Title: SEC6 Exocyst complex component SEC6 in Arabidopsis thaliana

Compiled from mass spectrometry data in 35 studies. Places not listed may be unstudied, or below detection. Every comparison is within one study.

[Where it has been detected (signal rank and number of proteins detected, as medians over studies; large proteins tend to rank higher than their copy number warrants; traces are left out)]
leaf epidermis	#1000 of 3700 (1 study)
leaf epidermis (Arabidopsis thaliana with Fusarium graminearum)	#1200 of 3600 (1 study)
leaf trichomes	#650 of 940 (1 study)
root	#1800 of 6600 (5 studies, 300 to 2300)
mature pollen	#1400 of 3700 (1 study)
cell suspension culture	#1700 of 4800 (1 study)
whole plant	#2400 of 6500 (3 studies, 2100 to 5500)
shoot	#2200 of 5200 (4 studies, 2000 to 3000)
seed	#2700 of 7800 (1 study)
seedling	#2300 of 5100 (10 studies, middle half 2100 to 2500)
cultured cells	#2100 of 3500 (3 studies, 1600 to 2200)
leaf	#2400 of 3700 (3 studies, 2000 to 2700)

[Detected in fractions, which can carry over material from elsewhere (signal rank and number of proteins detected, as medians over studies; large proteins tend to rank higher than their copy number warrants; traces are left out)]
cultured cells, clathrin-coated vesicles	#470 of 3400 (1 study)
inflorescence, nuclei-enriched extract	#930 of 3200 (1 study)
seed, polysomes	#1400 of 6400 (1 study)
seed, monosomes	#1700 of 5900 (1 study)

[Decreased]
carbon starvation vs control with carbon, in Arabidopsis thaliana Col-0 plants: 1.8× (n=4)
nitrogen starvation vs control with nitrogen, in atg5 knockout, in Arabidopsis thaliana plants: 2.6× (n=4)
nitrogen starvation vs control with nitrogen, in atg7 knockout, in Arabidopsis thaliana plants: 2.6× (n=4)

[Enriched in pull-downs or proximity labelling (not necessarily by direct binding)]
YFP-RH3 pull-down vs untransformed control, Pst DC3000 hrcC- inoculated, in anti-GFP pull-downs from leaves of adult Arabidopsis thaliana plants inoculated with Pseudomonas syringae pv. tomato DC3000 hrcC-: 6.3× (n=3)
AP-3β-GFP pull-down vs GFP alone, in anti-GFP pull-downs from 7-day-old Arabidopsis thaliana seedlings expressing AP-3β-GFP vs anti-GFP pull-downs from 7-day-old Arabidopsis thaliana seedlings expressing GFP: quantified only in AP-3β-GFP (n=2)
TurboID-YFP-LTI6b pull-down vs untagged rhm1-1 background, in streptavidin pull-downs from biotin-treated rhm1-1 mutant seedlings expressing TurboID-YFP-LTI6b vs streptavidin pull-downs from biotin-treated rhm1-1 mutant seedlings without TurboID construct: 12× (n=3)
TurboID-ROP6 pull-down vs TurboID-YFP alone, both IAA-treated, in streptavidin pull-downs from 7-day-old Arabidopsis thaliana seedlings expressing TurboID-Venus-ROP6 vs streptavidin pull-downs from 7-day-old Arabidopsis thaliana seedlings expressing TurboID-YFP: 6.8× (n=3)